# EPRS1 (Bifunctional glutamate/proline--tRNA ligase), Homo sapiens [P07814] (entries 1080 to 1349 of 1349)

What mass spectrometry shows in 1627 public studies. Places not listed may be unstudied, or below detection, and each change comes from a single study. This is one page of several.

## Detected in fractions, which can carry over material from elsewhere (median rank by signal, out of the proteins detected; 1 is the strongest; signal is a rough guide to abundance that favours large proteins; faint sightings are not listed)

  JEG-3 cells, extracellular vesicles (Homo sapiens with Zika virus)  no. 360 of 1600 (1 study)
  H522 cells, culture medium  no. 320 of 1300 (1 study)
  CD4+ T cells, extracellular vesicles  no. 290 of 1000 (1 study)
  HEK293T cells, culture medium  no. 360 of 1600 (1 study)
  AGS cells, extracellular vesicles (Homo sapiens with Helicobacter pylori)  no. 370 of 1600 (1 study)
  U2OS cells, nucleus  no. 520 of 3100 (1 study)
  C91/PL cells, virions (Homo sapiens with Human T-lymphotropic virus 1)  no. 430 of 2100 (1 study)
  MDA-MB-231 cells, cytosol  no. 630 of 4200 (1 study)
  retina, extracellular vesicles  no. 350 of 1300 (1 study)
  OVCAR-8 cells, cell surface  no. 350 of 1300 (1 study)
  SU-DHL-5 cells, chromatin  no. 580 of 3400 (1 study)
  Huh7 cells, nucleus  no. 650 of 4200 (1 study)
  IMR-90 cells, insoluble fraction  no. 860 of 7300 (1 study)
  BEAS-2B cells, cytoplasm  no. 620 of 3800 (1 study)
  HEK293T cells, gel filtration complex fractions  no. 400 of 1500 (1 study)
  HEK293 cells, nucleoplasm  no. 620 of 3700 (2 studies, 560 to 680)
  LS1034 cells, culture medium  no. 780 of 5700 (1 study)
  fetal cortex cerebroids, cellular CHAPS-soluble fraction  no. 540 of 2700 (1 study)
  T47D cells, mitochondria  no. 470 of 2100 (1 study)
  16HBE14o- cells, microvesicles  no. 640 of 3800 (1 study)
  AC16 cells, extracellular vesicles  no. 470 of 2000 (1 study)
  trophectoderm stem cells, extracellular vesicles  no. 500 of 2300 (1 study)
  AGS cells, extracellular vesicles  no. 410 of 1400 (1 study)
  HEK293 cells, exported nanoparticle-condensate complexes  no. 550 of 2500 (1 study)
  JEG-3 cells, extracellular vesicles  no. 440 of 1600 (1 study)
  U2OS cells, mitochondria-enriched membranes  no. 690 of 3900 (1 study)
  iPSC-derived motor neurons, synaptosomes  no. 640 of 3300 (1 study)
  HFFF-TERT fibroblasts, cell surface  no. 480 of 1900 (2 studies, 330 to 640)
  NCCIT cells, membranes  no. 650 of 3400 (1 study)
  BxPC-3 cells, culture medium  no. 570 of 2600 (1 study)
  A549 cells, early endosomes (Homo sapiens with Influenza A virus)  no. 990 of 7400 (1 study)
  U2OS cells, microtubule-enriched residue  no. 620 of 2800 (1 study)
  HEK293F cells, microsomes  no. 720 of 3500 (1 study)
  lung adenocarcinoma cell lines, membranes  no. 570 of 2200 (1 study)
  white matter, extracellular vesicles  no. 720 of 3500 (1 study)
  aorta, heparin cation exchange peak  no. 530 of 1900 (1 study)
  SK-N-BE(2)-C cells, plasma membrane  no. 860 of 4900 (1 study)
  16HBE14o- cells, microvesicles (Homo sapiens with Mycobacteroides abscessus)  no. 840 of 4500 (1 study)
  Kelly cells, plasma membrane  no. 720 of 3400 (1 study)
  iPSC-derived astrocytes, culture medium  no. 710 of 3100 (1 study)
  IMR-5 cells, plasma membrane  no. 850 of 4500 (1 study)
  mesenchymal stromal cells, extracellular vesicles  no. 610 of 2200 (1 study)
  HCT116 cells, mitochondria  no. 690 of 2700 (1 study)
  fibroblasts, mitochondria  no. 650 of 2300 (1 study)
  KBM-7 cells, chromatin  no. 780 of 3200 (1 study)
  dental pulp stem cells, culture medium  no. 660 of 2300 (1 study)
  rhabdomyosarcoma cells, membranes  no. 920 of 4500 (1 study)
  fetal cortex cerebroids, soluble ECM fraction  no. 740 of 2800 (1 study)
  NB-EBC1 cells, plasma membrane  no. 1000 of 5000 (1 study)
  SW480 cells, culture medium  no. 920 of 3700 (2 studies, 340 to 1500)
  SH-SY5Y cells, plasma membrane  no. 1100 of 4600 (1 study)
  NLF cells, plasma membrane  no. 1000 of 4300 (1 study)
  N/TERT keratinocytes, cell surface  no. 840 of 2800 (1 study)
  A549 cells, late endosomes (Homo sapiens with Influenza A virus)  no. 1400 of 7200 (1 study)
  retina, RIPA buffer extract  no. 1100 of 4600 (1 study)
  retina, lysis buffer extract  no. 1100 of 4400 (1 study)
  foreskin fibroblasts, nucleus  no. 1100 of 4500 (1 study)
  glioblastoma cells, mitochondria-associated membranes  no. 1400 of 7500 (1 study)
  neuroblastoma xenograft, plasma membrane  no. 1100 of 4300 (1 study)
  NBL-S cells, plasma membrane  no. 1200 of 4800 (1 study)
  SK-N-AS cells, plasma membrane  no. 1200 of 4400 (1 study)
  MDA-MB-231 cells, nucleus  no. 1200 of 4600 (1 study)
  hippocampus, lysis buffer extract  no. 1200 of 4300 (1 study)
  HEK293F cells, nucleus  no. 1400 of 5100 (1 study)
  IMR-90 cells, soluble fraction  no. 1800 of 7100 (1 study)

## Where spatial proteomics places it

  cytosol  U2OS cells, HFFF2 cells, HEK293 cells, THP-1 cells
  dense cytosol  MRC-5 cells, fibroblasts
  cytoplasm  MRC-5 cells, HCT116 cells

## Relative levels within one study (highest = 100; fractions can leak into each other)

  induced pluripotent stem cells 100, cortical neurons 49, neural progenitor cells 48
  hepatic stellate cells 100, liver sinusoidal endothelial cells 98, hepatocytes 50, Kupffer cells 43
  BV-173 cells cell surface 100, SUP-B15 cells cell surface 86, KOPN-8 cells cell surface 73, TOM-1 cells cell surface 64, down to REH cells cell surface 48
  OCI-AML2 cells 100, U-937 cells 83, SIG-M5 cells 81, SKM-1 cells 77, down to UT-7 cells 46
  A375 cells 100, RPMI-7951 cells 56, SH-4 cells 53, SK-MEL-3 cells 52, down to G-361 cells 47
  SK-BR-3 cells membranes 100, PNT2 cells membranes 46, Caco-2 cells membranes 20
  fractions of trophectoderm stem cells: nanovesicles 100, whole 60, extracellular vesicles 32
  K562 cells 100, NCI-H1975 cells 55, Jurkat cells 54, A431 cells 50, down to LPS141 cells 37
  PANC-1 cells 100, PANC-1 and stellate cell co-culture 91, pancreatic stellate cells 39
  OVSAHO cells 100, A2780 cells 76, KURAMOCHI cells 75, IGROV1 cells 71, down to CaOV3 cells 47
  bone marrow reticulocytes 100, reticulocytes 19, red blood cells 13
  fractions of neural stem cells: cytosol 100, whole 87, nucleus 34
  MCF10A cells 100, BT-549 cells 59, MDA-MB-231 cells 48
  fractions of HEK293T cells: microsomes 100, whole 71, REEP5-positive ER membrane vesicles 44
  fractions of HEK293T cells: microsomes 100, whole 62, SEC61b-positive ER membrane vesicles 46
  fractions of MDA-MB-231 cells: small extracellular vesicles 100, blebbisomes 33, motile vesicles 20, large extracellular vesicles 17

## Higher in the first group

  PeS-9 (4 µM, 48 h) vs DMSO vehicle [human 22Rv1 prostate cancer cells]: 1.6× (n=3)
  EBV infection (2 days) vs uninfected [primary B cells isolated from human peripheral blood and cultured]: 1.3× (n=3)
  EBV infection (4 days) vs uninfected [primary B cells isolated from human peripheral blood and cultured]: 1.6× (n=3)
  EBV infection (7 days) vs uninfected [primary B cells isolated from human peripheral blood and cultured]: 1.5× (n=3)
  EBV infection (14 days) vs uninfected [primary B cells isolated from human peripheral blood and cultured]: 1.5× (n=3)
  EBV infection (28 days) vs uninfected [primary B cells isolated from human peripheral blood and cultured]: 1.4× (n=3)
  7 days storage vs immediate processing, citrate tube [large extracellular vesicles isolated from blood plasma of healthy adults]: 4.9× (n=3)
  bone marrow (immature) reticulocytes vs circulating reticulocytes [human bone marrow reticulocytes vs human circulating reticulocytes isolated from peripheral blood]: 4.5× (n=4)
  triple-negative breast tumor vs matched adjacent non-tumor tissue [surgically resected breast tissue from patients with triple-negative breast cancer]: 1.9× (n=9)
  RS-35d (20 µM, 24 h) vs DMSO vehicle [human BxPC-3 pancreatic ductal adenocarcinoma cells]: 1.6× (n=3)
  SARS-CoV-2 infection (24 h) vs mock [human Calu-3 cells]: 1.4× (n=3)
  48 h after BCR stimulation vs before stimulation [primary chronic lymphocytic leukemia B cells from peripheral blood of patients, cultured ex vivo]: 1.6× (n=6)
  96 h after BCR stimulation vs before stimulation [primary chronic lymphocytic leukemia B cells from peripheral blood of patients, cultured ex vivo]: 1.8× (n=6)
  AIFM1 knockout vs wild type [AIFM1 complex size-exclusion fractions (100-200 kDa) of lysates from human HEK293T cells]: 1.7× (n=4)
  HNF4A DNA-binding domain deletion vs wild type, at day 16 [immature hepatocytes (day 16 of differentiation) derived from human embryonic stem cells]: 1.6× (n=4)
  25 µM mitragynine (24 h) vs DMSO vehicle [human HT-29 colorectal adenocarcinoma cells]: 1.6× (n=5)
  poliovirus (3 h) vs mock [polysomes isolated from human Huh7 cells]: 1.6× (n=3)
  JC polyomavirus infection (day 28) vs mock infection [small extracellular vesicles from the supernatant of human iPSC-derived astrocytes]: 1.8× (n=4)
  TNFα and IL-1β stimulation (14 days) vs unstimulated [small extracellular vesicles from the supernatant of human iPSC-derived astrocytes]: 1.8× (n=5)
  day 60 vs day 5 of maturation, cTnC D65A mutant [human iPSC-derived cardiomyocytes]: 2.1× (n=3)
  differentiation day 4 (96 h) vs proliferating myoblasts (day -1) [immortalized human KM155C25 skeletal muscle satellite cells]: 1.4× (n=3)
  lung adenocarcinoma vs matched adjacent normal lung [surgically resected lung tissue from lung adenocarcinoma patients]: 2.2× (n=22)
  palbociclib (7 days) vs DMSO [serum-free culture medium of human MDA-MB-231 breast cancer cells]: 1.4× (n=3)
  TR-57 (150 nM, 48 h) vs DMSO vehicle [human MDA-MB-231 triple-negative breast cancer cells]: 1.6× (n=11)
  compound T (48 h) vs DMSO [human PC3 cells]: 1.5× (n=3)
  prostate cancer (all five grades pooled) vs benign prostatic hyperplasia [prostate tissue from men after radical prostatectomy]: 1.7× (n=5)
  lesional vs normally looking skin of psoriasis patients [skin biopsies of human volunteers and psoriasis patients]: 1.8× (n=5)
  7 days after wounding vs 1 day after wounding [full-thickness skin biopsies from leg wounds of healthy older adults]: 1.4× (n=14)
  Pladienolide B (1.5 nM, 48 h) vs untreated [human SW620 colorectal adenocarcinoma cells]: 1.4× (n=3)

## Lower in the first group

  SARS-CoV-2 infection vs mock [primary human brain astrocytes cultured from healthy cortical tissue]: 1.3× (n=3)
  HIV-1 and SARS-CoV-2 co-infection vs mock [primary human brain astrocytes cultured from healthy cortical tissue]: 1.4× (n=3)
  24 h after induction vs uninduced, both DMSO vehicle [chromatin fraction of human BLaER1 cells]: 1.6× (n=3)
  adipogenic differentiation (14 days) vs undifferentiated [human bone marrow-derived mesenchymal stromal cells expanded in culture]: 2.1× (n=5)
  BT-549 triple-negative breast cancer cells vs non-tumorigenic MCF-10A cells [human BT-549 breast cancer cells vs human MCF-10A breast epithelial cells]: 1.7× (n=9)
  cortical organoids (IDMA medium) vs undifferentiated iPSCs [10-week cortical organoids differentiated from human induced pluripotent stem cells vs human induced pluripotent stem cells (UCLiOO017-A-1 line)]: 2× (n=3)
  cortical organoids (BrainPhys medium) vs undifferentiated iPSCs [10-week cortical organoids differentiated from human induced pluripotent stem cells vs human induced pluripotent stem cells (UCLiOO017-A-1 line)]: 2.5× (n=3)
  3D bioreactor vs 2D plate culture, supermeres [conditioned medium of human DiFi colorectal cancer cells]: 10× (n=3)
  neoplastic parenchyma vs histologically healthy acinar parenchyma [microdissected parenchymal regions of pancreas from pancreatic ductal adenocarcinoma patients]: 1.7× (n=9)
  CSC-enriched spheroids in serum-free 3D culture vs adherent parental cells in serum-containing medium [human HCT116 colorectal cancer cells]: 1.9× (n=3)
  chronic heat stress 39 °C for 4 days vs 37 °C, wild type [human HEK293T cells]: 1.6× (n=3)
  cysteine-free medium vs complete medium (24 h) [human HEK293T cells]: 1.7× (n=4)
  day 12 of hepatogenic differentiation vs day 0 undifferentiated [human induced pluripotent stem cells undergoing hepatogenic differentiation]: 2.3× (n=4)
  day 12 of HC3X differentiation vs day 0 undifferentiated [human induced pluripotent stem cells undergoing hepatogenic differentiation]: 2.3× (n=4)
  day 20 of HC3X differentiation vs day 0 undifferentiated [human induced pluripotent stem cells undergoing hepatogenic differentiation]: 2× (n=4)
  induced hepatocytes vs iPSCs, both control [induced hepatocytes differentiated from human iPSCs in culture vs human induced pluripotent stem cells]: 1.5× (n=5)
  Ngn2-induced neurons (18 days) vs hiPSCs [human hiPSC-derived Ngn2-induced neurons vs human hiPSCs]: 1.7× (n=2)
  day 4 vs day 0 of neuronal differentiation [H9 human embryonic stem cells differentiating into induced neurons by NGN2 induction]: 1.4× (n=2)
  day 6 vs day 0 of neuronal differentiation [H9 human embryonic stem cells differentiating into induced neurons by NGN2 induction]: 1.4× (n=2)
  day 8 vs day 0 of neuronal differentiation [H9 human embryonic stem cells differentiating into induced neurons by NGN2 induction]: 1.6× (n=2)
  day 10 vs day 0 of neuronal differentiation [H9 human embryonic stem cells differentiating into induced neurons by NGN2 induction]: 1.5× (n=2)
  day 12 vs day 0 of neuronal differentiation [H9 human embryonic stem cells differentiating into induced neurons by NGN2 induction]: 1.5× (n=2)
  9 days of differentiation vs undifferentiated iPSCs [human iPSC-derived NGN2-induced glial-free excitatory neurons (igNeurons) differentiated from iPSCs]: 2.6× (n=3)
  day 40 neurons vs undifferentiated iPSCs [human iPSC-derived NGN2-induced glial-free excitatory neurons (igNeurons) differentiated from iPSCs]: 2.1× (n=3)
  pro-fibrotic conditions (no bFGF, higher seeding density) vs control (bFGF) [decellularized extracellular matrix deposited by iPSC-derived cardiac fibroblasts]: 2.2× (n=3)
  day 7 of neuronal differentiation vs undifferentiated iPSCs [human KOLF2.1J iPSCs differentiated into neurons in culture]: 1.8× (n=5)
  day 10 of neuronal differentiation vs undifferentiated iPSCs [human KOLF2.1J iPSCs differentiated into neurons in culture]: 1.8× (n=5)
  day 14 of neuronal differentiation vs undifferentiated iPSCs [human KOLF2.1J iPSCs differentiated into neurons in culture]: 1.7× (n=5)
  day 21 of neuronal differentiation vs undifferentiated iPSCs [human KOLF2.1J iPSCs differentiated into neurons in culture]: 1.6× (n=5)
  day 5 vs day 0 of doxycycline-induced NGN3 differentiation [human NGN3-inducible iPSC-derived neurons (NGN3m line) differentiated in culture]: 1.6× (n=3)
  day 4 of differentiation vs day 0 iPSCs [human Ff-I01 iPSCs differentiated into hepatocyte-like cells in 2D culture]: 1.4× (n=2)
  day 7 of differentiation vs day 0 iPSCs [human Ff-I01 iPSCs differentiated into hepatocyte-like cells in 2D culture]: 2× (n=3)
  day 9 of differentiation vs day 0 iPSCs [human Ff-I01 iPSCs differentiated into hepatocyte-like cells in 2D culture]: 1.8× (n=3)
  day 11 of differentiation vs day 0 iPSCs [human Ff-I01 iPSCs differentiated into hepatocyte-like cells in 2D culture]: 1.9× (n=3); this study has 3 more such comparisons
  day 15 of differentiation vs day 0, wild type [human LUHMES cells differentiated towards neurons in culture]: 1.7× (n=3)
  CL1-5 cell line vs CL1-0 cell line [membrane proteins from human lung adenocarcinoma cell lines]: 4.3× (n=3)
  MDA-MB-231 triple-negative breast cancer cells vs non-tumorigenic MCF-10A cells [human MDA-MB-231 breast cancer cells vs human MCF-10A breast epithelial cells]: 2× (n=9)
  formalin-fixed paraffin-embedded vs fresh frozen preservation [WHO grade I meningioma tumour tissue from patients]: 2× (n=8)
  neural progenitor cells vs pluripotent stem cells [neural progenitor cells differentiated from human induced pluripotent stem cells vs human induced pluripotent stem cells]: 2.1× (n=6)
  day 120 vs day 40 in hSYN1::dTomato+ neurons [hSYN1::dTomato-positive cells FACS-sorted from telencephalic organoids grown from human H9 dual reporter stem cells]: 1.4× (n=3)
  pancreatoblastoma vs normal [formalin-fixed paraffin-embedded pancreas tissue from people]: 2.4× (n=9)
  pancreatic ductal adenocarcinoma vs normal [formalin-fixed paraffin-embedded pancreas tissue from people]: 2× (n=9)
  pancreatoblastoma vs acinar cell carcinoma [formalin-fixed paraffin-embedded pancreas tissue from people]: 1.5× (n=10)
  500 nM brequinar (7 days) vs DMSO [human PaTu-8902 pancreatic cancer cells]: 1.6× (n=3)
  PC3 prostate cancer cells vs benign RWPE-1 cells, both in MEM [human PC3 prostate cancer cells vs human RWPE-1 benign prostate epithelial cells]: 1.5× (n=3)
  day 8 vs day 0 of neuronal induction, 2D culture [human ReNcell neural stem cells differentiated into neurons]: 1.4× (n=2)
  day 18 vs day 0 of neuronal induction, 2D culture [human ReNcell neural stem cells differentiated into neurons]: 1.4× (n=2)
  differentiated vs undifferentiated, wild type [human SH-SY5Y neuroblastoma cells]: 1.6× (n=3)
  ST8Sia2 siRNA silencing vs transfection reagent alone, both infected with T. cruzi [human SH-SY5Y neuroblastoma cells infected with Trypanosoma cruzi]: 1.9× (n=3)
  H2O2 (20 min) vs untreated [chromatin fraction of human U2OS cells]: 1.6× (n=4)
  H2O2 (60 min) vs untreated [chromatin fraction of human U2OS cells]: 1.8× (n=4)

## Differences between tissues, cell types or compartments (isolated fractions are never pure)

  heparin cation exchange peak vs protein extract [guanidine-HCl extracts of thoracic aortic aneurysm tissue from patients]: 2.1× higher (n=4)
  density fraction 8 vs fraction 1 [extracellular vesicles isolated by density gradient from postmortem brain tissue of individuals with Alzheimer's disease]: 2.1× lower (n=5)
  P1 subpopulation vs unfractionated bulk sEVs [Homo sapiens cardiac progenitor cells extracellular vesicles]: 1.9× lower (n=4)
  nucleus vs cytosol, resting cells [Homo sapiens CD4+ T cells]: 3.9× lower (n=3)
  membrane/organelle fraction vs cytosol, resting cells [Homo sapiens CD4+ T cells]: 3.1× lower (n=3)
  nucleus vs cytoplasm in mock-infected cells [Homo sapiens cultured cells]: 1.9× lower (n=4)
  supermeres vs extracellular vesicle pellet, 2D culture [conditioned medium of human DiFi colorectal cancer cells]: 2.9× lower (n=3)
  supermeres vs extracellular vesicle pellet, 3D culture [conditioned medium of human DiFi colorectal cancer cells]: 32× lower (n=3)
  fibroblastic foci vs IPF alveoli [laser-capture microdissected formalin-fixed lung tissue from humans]: 1.7× higher (n=12)
  nuclear vs cytoplasmic fraction, mock-infected [Homo sapiens foreskin fibroblasts]: 2.8× lower (n=3)
  tumor cell regions vs cancer-associated fibroblast regions [Homo sapiens]: 1.6× higher (n=3)
  plasma membrane vs crude membrane in hCMEC/D3 cells [Homo sapiens hCMEC/D3 cells]: 1.7× lower (n=3)
  nuclear fraction vs cytoplasmic fraction [Homo sapiens HEK293F cells]: 2.8× lower (n=4)
  microsomes vs cell lysate [human HEK293T cells expressing cleavable epitope-tagged SEC61b]: 1.5× higher (n=3)
  hepatic stellate cells vs hepatocytes [Homo sapiens]: 2.1× higher (n=3)
  Huh-7 Lunet hepatoma cells vs HEK293 cells [Homo sapiens]: 4.4× lower (n=4)
  hiPS cells vs HEK293 cells, both carrying inducible KRAB-dCas9 [Homo sapiens]: 2.3× lower (n=3)
  neurites vs somata, wild-type ZNF804A [Homo sapiens iPSC-derived cortical neurons]: 1.8× lower (n=5)
  KURAMOCHI vs CAOV3 cells [Homo sapiens]: 1.6× higher (n=6)
  liver sinusoidal endothelial cells vs hepatocytes [Homo sapiens]: 2× higher (n=3)
  low-density vs normal-density neutrophils, both from G-CSF-treated donors [Homo sapiens]: 1.7× higher (n=6)
  blood vessels vs alveoli [laser-microdissected formalin-fixed paraffin-embedded lung sections from people with idiopathic pulmonary fibrosis]: 2.3× higher (n=3)
  MoVes vs small EVs [extracellular vesicles from human MDA-MB-231 breast cancer cells]: 4.8× lower (n=3)
  nucleus vs whole cell input [human neural stem cells]: 2.4× lower (n=4)
  nucleus vs cytosol [human neural stem cells]: 2.8× lower (n=4)
  islets vs exocrine tissue, non-pregnant [Homo sapiens]: 1.5× lower (n=6)
  stroma vs tumor epithelium [Homo sapiens]: 2.5× lower (n=15)
  PC3 vs 22RV1 cells, both vehicle controls in full medium [Homo sapiens]: 1.9× higher (n=2)
  SCC-25 cells vs HSC-6 cells [Homo sapiens]: 2.7× lower (n=3)
  tumor cell compartment vs stroma compartment, primary tumor [Homo sapiens]: 6.4× higher (n=12)
  small extracellular vesicles vs cell lysate [human SW480 colorectal cancer cells]: 4.6× lower (n=3)
  large extracellular vesicles vs cell lysate [human SW480 colorectal cancer cells]: 3× lower (n=3)
  small membrane-bound remnants vs cell lysate [human SW480 colorectal cancer cells]: 3.2× higher (n=3)
  small extracellular vesicles vs cell lysate [human SW620 colorectal cancer cells]: 19× lower (n=3)
  large extracellular vesicles vs cell lysate [human SW620 colorectal cancer cells]: 3.3× lower (n=3)
  small membrane-bound remnants vs cell lysate [human SW620 colorectal cancer cells]: 2.6× higher (n=3)
  fibroblast-like synoviocytes vs mesenchymal stromal cells [Homo sapiens]: 1.7× lower (n=5)
  extracellular vesicles vs whole cell lysate [Homo sapiens trophectoderm stem cells]: 1.7× lower (n=6)

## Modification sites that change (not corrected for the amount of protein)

  K1143 acetylation (P07814): HDAC3 knockout with catalytically inactive HDAC3 vs wild type [human HAP1 cells]: 1.6× lower (n=3)
  K1326 acetylation (P07814): HDAC3 knockout with catalytically inactive HDAC3 vs wild type [human HAP1 cells]: 1.4× lower (n=3)
  K1375 acetylation (P07814): HDAC3 knockout with catalytically inactive HDAC3 vs wild type [human HAP1 cells]: 1.6× lower (n=3)
  K1389 acetylation (P07814): HDAC3 knockout with catalytically inactive HDAC3 vs wild type [human HAP1 cells]: 1.4× lower (n=3)
  K148 acetylation (P07814): HDAC3 knockout with catalytically inactive HDAC3 vs wild type [human HAP1 cells]: 1.6× lower (n=3)
  K1484 acetylation (P07814): HDAC3 knockout with catalytically inactive HDAC3 vs wild type [human HAP1 cells]: 1.5× lower (n=3)
  K186 acetylation (P07814): HDAC3 knockout with catalytically inactive HDAC3 vs wild type [human HAP1 cells]: 1.5× lower (n=3)
  K229 acetylation (P07814): HDAC3 knockout with catalytically inactive HDAC3 vs wild type [human HAP1 cells]: 1.3× lower (n=3)
  K512 acetylation (P07814): HDAC3 knockout with catalytically inactive HDAC3 vs wild type [human HAP1 cells]: 1.6× lower (n=3)
  K647 acetylation (P07814): HDAC3 knockout with catalytically inactive HDAC3 vs wild type [human HAP1 cells]: 1.3× lower (n=3)
  K943 acetylation (P07814): HDAC3 knockout with catalytically inactive HDAC3 vs wild type [human HAP1 cells]: 1.6× lower (n=3)
  K974 acetylation (P07814): catalytically inactive HDAC2 transgene vs wild type [human HAP1 cells]: 1.5× lower (n=3)
  K974 acetylation (P07814): HDAC3 knockout with catalytically inactive HDAC3 vs wild type [human HAP1 cells]: 1.7× lower (n=3)
  S1000 phosphorylation (P07814): 30 min anti-IgM stimulation vs unstimulated, both with DMSO solvent [human BL-2 Burkitt lymphoma cells]: 1.5× higher (n=2)
  S1000 phosphorylation (P07814): 10% serum (10 min) vs untreated [human HaCaT cells]: 3.7× higher (n=4)
  S1000 phosphorylation (P07814): monkeypox virus infection (24 h) vs mock [human foreskin fibroblast HFF-1 cells]: quantified only in MPXV 24 h (n=5)
  S1000 phosphorylation (P07814): PIM3 overexpression vs control [human liver cancer cells]: 2× lower (n=3)
  S1000 phosphorylation (P07814): vvDD-IL2 vaccinia virus infection vs mock [human PANC-1 pancreatic carcinoma cells]: 1.9× higher (n=4)
  S1122 phosphorylation (P07814): additional 10% serum (10 min) vs untreated [human SU-DHL-4 cells]: 210× higher (n=4)
  S715 phosphorylation (P07814): vvDD-IL2 vaccinia virus infection vs mock [human PANC-1 pancreatic carcinoma cells]: 1.3× higher (n=4)
  S739 phosphorylation (P07814): USP7 inhibitor (2 h) vs untreated [human retinal pigment epithelial cells]: 1.4× higher (n=3)
  S739 phosphorylation (P07814): okadaic acid vs untreated [human retinal pigment epithelial cells]: 2.9× higher (n=3)
  S747 phosphorylation (P07814): 10% serum (10 min) vs untreated [human cardiac myocytes (HCM) in culture]: 2× higher (n=4)
  S747 phosphorylation (P07814): 10% serum (10 min) vs untreated [human DLD-1 cells]: 2.4× higher (n=4)
  S747 phosphorylation (P07814): 10% serum (10 min) vs untreated [human HaCaT cells]: 4.7× higher (n=4)
  S747 phosphorylation (P07814): Salmonella infection (30 min) vs uninfected [human HCT116 cells]: 1.8× higher (n=3)
  S747 phosphorylation (P07814): palbociclib-resistant vs palbociclib-sensitive, both LTED in oestrogen-deprived medium [human MCF7 breast cancer cells]: 5.2× higher (n=3)
  S747 phosphorylation (P07814): 10% serum (10 min) vs untreated [human ML-1 cells]: 2× higher (n=4)
  S747 phosphorylation (P07814): DYRK1A(WT)-SFB overexpression vs parental [human RPE-1 retinal pigment epithelial cells]: 1.7× higher (n=4)
  S747 phosphorylation (P07814): kinase-dead DYRK1A(K188R)-SFB vs wild-type DYRK1A-SFB overexpression [human RPE-1 retinal pigment epithelial cells]: 1.9× lower (n=4)
  S813 phosphorylation (P07814): vvDD-IL2 vaccinia virus infection vs mock [human PANC-1 pancreatic carcinoma cells]: 1.8× higher (n=4)
  S880 phosphorylation (P07814): 10% serum (10 min) vs untreated [human ML-1 cells]: 53× higher (n=4)
  S880 and/or T888 phosphorylation (P07814): 2 µM rosiglitazone vs solvent control [differentiated human SGBS adipocytes at day 12]: 3.1× higher (n=4)
  S882 phosphorylation (P07814): monkeypox virus infection (24 h) vs mock [human foreskin fibroblast HFF-1 cells]: 2.4× lower (n=5)
  S882 phosphorylation (P07814): 10% serum (10 min) vs untreated [human ML-1 cells]: 5.8× lower (n=4)
  S882 phosphorylation (P07814): vvDD-IL2 vaccinia virus infection vs mock [human PANC-1 pancreatic carcinoma cells]: 1.3× lower (n=4)
  S882 phosphorylation (P07814): DYRK1B-SFB overexpression (doxycycline, 36 h) vs DYRK1B control line [human RPE1 epithelial cells]: 1.8× higher (n=2)
  S882 phosphorylation (P07814): SCF (30 min) vs untreated [human skin-derived mast cells cultured from skin]: 1.6× lower (n=3)
  S882 phosphorylation (P07814): SCF (30 min) vs untreated [human skin-derived mast cells cultured from foreskin tissue]: 1.6× lower (n=3)
  S882 phosphorylation (P07814): 10 µM L41 (72 h) vs untreated [human U251 glioblastoma cells]: 1.7× lower (n=4)
  S883 phosphorylation (P07814): 10% serum (10 min) vs untreated [human HaCaT cells]: 340× higher (n=4)
  S883 phosphorylation (P07814): 10% serum (10 min) vs untreated [human HepG2 cells]: 180× higher (n=4)
  S883 phosphorylation (P07814): 10% serum (10 min) vs untreated [human ML-1 cells]: 48× higher (n=4)
  S883 phosphorylation (P07814): 2 µM rosiglitazone vs solvent control [differentiated human SGBS adipocytes at day 12]: 3.2× higher (n=4)
  S885 phosphorylation (P07814): carboplatin vs untreated, control siRNA [human 59M ovarian cancer cells]: 2.1× higher (n=4)
  S885 phosphorylation (P07814): monkeypox virus infection (24 h) vs mock [human foreskin fibroblast HFF-1 cells]: quantified only in MPXV 24 h (n=5)
  S886 phosphorylation (P07814): SARS-CoV-2 infection (24 h) vs mock [human A549-ACE2 cells]: 3.9× lower (n=3)
  S886 phosphorylation (P07814): cisplatin for 24 h vs untreated, V5-CT45 cells [human OVCAR5 ovarian cancer cells]: 1.5× higher (n=4)
  S886 phosphorylation (P07814): 2 µM rosiglitazone vs solvent control [differentiated human SGBS adipocytes at day 12]: 1.6× higher (n=4)
  S891 phosphorylation (P07814): 2 µM rosiglitazone vs solvent control [differentiated human SGBS adipocytes at day 12]: quantified only in solvent (n=4)
  S891 phosphorylation (P07814): differentiated adipocytes (solvent) vs preadipocytes [differentiated human SGBS adipocytes at day 12 vs human SGBS preadipocytes]: quantified only in solvent (n=4)
  S944 phosphorylation (P07814): 30 min anti-IgM stimulation vs unstimulated, both with DMSO solvent [human BL-2 Burkitt lymphoma cells]: 2.1× higher (n=2)
  S944 phosphorylation (P07814): 10% serum (10 min) vs untreated [human HaCaT cells]: 15× higher (n=4)
  S944 phosphorylation (P07814): 10% serum (10 min) vs untreated [human ML-1 cells]: 2.7× higher (n=4)
  S954 phosphorylation (P07814): 30 min anti-IgM stimulation vs unstimulated, both with DMSO solvent [human BL-2 Burkitt lymphoma cells]: 1.7× higher (n=2)
  S954 phosphorylation (P07814): 10% serum (10 min) vs untreated [human DLD-1 cells]: 15× higher (n=4)
  S954 phosphorylation (P07814): Salmonella infection (2 h) vs uninfected [human HCT116 cells]: 1.8× lower (n=3)
  S954 phosphorylation (P07814): Salmonella infection for 2 h vs 30 min [human HCT116 cells]: 1.9× lower (n=3)
  S954 phosphorylation (P07814): 10% serum (10 min) vs untreated [human HepG2 cells]: 2.5× higher (n=4)
  S998 phosphorylation (P07814): monkeypox virus infection (24 h) vs mock [human foreskin fibroblast HFF-1 cells]: quantified only in MPXV 24 h (n=5)
  S998 phosphorylation (P07814): vvDD-IL2 vaccinia virus infection vs mock [human PANC-1 pancreatic carcinoma cells]: 3.7× higher (n=4)
  S999 phosphorylation (P07814): 30 min anti-IgM stimulation vs unstimulated, both with DMSO solvent [human BL-2 Burkitt lymphoma cells]: 1.4× higher (n=2)
  S999 phosphorylation (P07814): monkeypox virus infection (24 h) vs mock [human foreskin fibroblast HFF-1 cells]: quantified only in MPXV 24 h (n=5)
  S999 phosphorylation (P07814): vvDD-IL2 vaccinia virus infection vs mock [human PANC-1 pancreatic carcinoma cells]: 5.8× higher (n=4)
  T1121 phosphorylation (P07814): 10% serum (10 min) vs untreated [human BT-474 cells]: 24× lower (n=4)
  T467 phosphorylation (P07814): 30 min anti-IgM stimulation vs unstimulated, both with DMSO solvent [human BL-2 Burkitt lymphoma cells]: 2.3× lower (n=2)
  Y690 phosphorylation (P07814): 30 min anti-IgM stimulation vs unstimulated, both with DMSO solvent [human BL-2 Burkitt lymphoma cells]: 1.4× higher (n=2)
  Y827 phosphorylation (P07814): 30 min anti-IgM stimulation vs unstimulated, both with DMSO solvent [human BL-2 Burkitt lymphoma cells]: 1.8× higher (n=2)